# Inosine-5-monophosphate dehydrogenase (VIT_19s0085g00820) in Vitis vinifera

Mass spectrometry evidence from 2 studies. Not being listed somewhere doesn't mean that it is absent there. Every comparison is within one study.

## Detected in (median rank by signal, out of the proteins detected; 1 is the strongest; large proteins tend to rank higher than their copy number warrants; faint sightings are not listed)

- leaf petiole (Vitis vinifera with Grapevine red blotch virus); no. 810 of 4000 (1 study)
- leaf (Vitis vinifera with Grapevine red blotch virus); no. 710 of 3000 (1 study)
- leaf; no. 710 of 2900 (1 study)
- leaf petiole; no. 1000 of 3900 (1 study)
- berry mesocarp; no. 810 of 1400 (1 study)
- young leaf; no. 1500 of 2400 (1 study)
- young leaf (Vitis vinifera with Grapevine red blotch virus); no. 1500 of 2400 (1 study)

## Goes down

- berry mesocarp of Niagara Rosada grapevine; post-veraison vs pre-veraison: 1.7-fold (n=3)